ACR Acrosin, Sus scrofa

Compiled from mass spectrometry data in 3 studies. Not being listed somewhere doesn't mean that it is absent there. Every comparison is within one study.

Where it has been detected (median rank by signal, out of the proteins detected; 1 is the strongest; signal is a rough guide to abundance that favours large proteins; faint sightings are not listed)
sperm [rank 7 of 1700 (1 study)]
sperm [rank 18 of 1800 (1 study)]

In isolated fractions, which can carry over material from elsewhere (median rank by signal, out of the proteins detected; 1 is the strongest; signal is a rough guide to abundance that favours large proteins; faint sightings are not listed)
seminal plasma, extracellular vesicles [rank 380 of 1800 (1 study)]